PA4644 (Cupin fold metalloprotein WbuC cupin domain-containing protein) in Pseudomonas aeruginosa

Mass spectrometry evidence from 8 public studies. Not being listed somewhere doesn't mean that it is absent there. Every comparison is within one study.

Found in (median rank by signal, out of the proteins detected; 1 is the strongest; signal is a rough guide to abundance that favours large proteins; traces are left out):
- cultured cells (Pseudomonas aeruginosa with Pseudomonas phage phiKZ) | #460 of 3300 (1 study)
- intracellular in epithelial cells (Pseudomonas aeruginosa with Homo sapiens) | #1200 of 4200 (1 study)
- cultured cells | #1300 of 3300 (7 studies, 440 to 2500)

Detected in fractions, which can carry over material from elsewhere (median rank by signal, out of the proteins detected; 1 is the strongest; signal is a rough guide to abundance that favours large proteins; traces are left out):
- cultured cells, soluble fraction | #400 of 2200 (1 study)